# Polar metabolites in human iPSC-derived microglia (HILIC, positive mode)

Microglia derived from human induced pluripotent stem cells were grown without TGF-beta on Matrigel and given PBS as a vehicle control for 48 hours before polar metabolites were extracted. These are the wild-type cells of a study of PILRA, an inhibitory immunoreceptor on microglia whose common loss-of-function variant is associated with lower Alzheimer's disease risk. The measurement is a targeted triple-quadrupole panel, so only preselected compounds can appear.

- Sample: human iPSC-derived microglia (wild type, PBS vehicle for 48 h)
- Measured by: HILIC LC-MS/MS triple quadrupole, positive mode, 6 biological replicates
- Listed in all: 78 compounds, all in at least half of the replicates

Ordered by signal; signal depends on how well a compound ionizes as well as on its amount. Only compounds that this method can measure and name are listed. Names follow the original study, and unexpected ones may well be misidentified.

- Choline
- Pyroglutamic acid
- Glutamic acid
- Arginine
- Leucine
- Glycerophosphocholine
- Phenylalanine
- Creatine
- CAR 3:0
- Glutamine
- Aspartic acid
- 5'-Methylthioadenosine
- CAR 2:0
- Taurine
- Carnitine
- Glutathione
- Histidine
- Nicotinamide
- Adenosine
- Arabitol
- CAR 4:0
- CAR 5:0
- Thiamine
- ADMA
- Homocysteine
- Butyrobetaine
- N-Acetylaspartic acid
- CAR 5:0;OH
- CAR 4:0;OH
- Alanine
- Homoserine
- Sarcosine
- Dimethylglycine
- Lysine
- 1-Methylnicotinamide
- N6,N6,N6-Trimethyllysine
- Mannose
- S-Adenosylmethionine
- 4-Trimethylammoniobutanal
- Pyridoxamine
- Proline
- Guanine
- Dimethylethanolamine
- Threonine
- Serine
- Cysteinylglycine
- Imidazoleacetic acid
- N-Acetylserine
- Valine
- Tyrosine
- Inosine
- alpha-Tocopherol
- N1-Acetylspermidine
- Methionine
- Xanthosine
- Asparagine
- Tryptophan
- 3-Hydroxy-N6,N6,N6-trimethyllysine
- N-Acetylneuraminic acid
- CAR 6:0
- Methionine sulfoxide
- Hypoxanthine
- Xanthine
- Ethanolamine
- 8-Hydroxyguanosine
- Glycine
- 1-Methylhistidine
- 5-Hydroxytryptophan
- CAR 18:2
- GABA
- Ornithine
- CAR 8:0
- CAR 16:1
- S-Adenosylhomocysteine
- CAR 16:0
- NAD+
- CAR 12:0
- N-Acetylputrescine

Choline and glycerophosphocholine rank near the top, consistent with active phosphatidylcholine turnover, and several short-chain acylcarnitines (C2 to C5) sit among the leading signals alongside free carnitine and butyrobetaine, its precursor. Amino acids such as glutamate, arginine and leucine, together with glutathione and taurine, make up much of the rest of the top of the list.